Endothelial zinc finger protein induced by tumor necrosis factor alpha (ZNF71), Homo sapiens

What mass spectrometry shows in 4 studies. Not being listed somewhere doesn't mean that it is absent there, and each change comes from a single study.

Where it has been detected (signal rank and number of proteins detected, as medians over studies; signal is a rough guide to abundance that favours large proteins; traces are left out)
• MEL202 R625G-DEG cells	rank 4700 of 7900 (1 study)
• D283 Med cells	rank 5500 of 9600 (1 study)
• trophectoderm-like cells	rank 6000 of 8600 (1 study)

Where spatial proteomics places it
• nucleus	iNeurons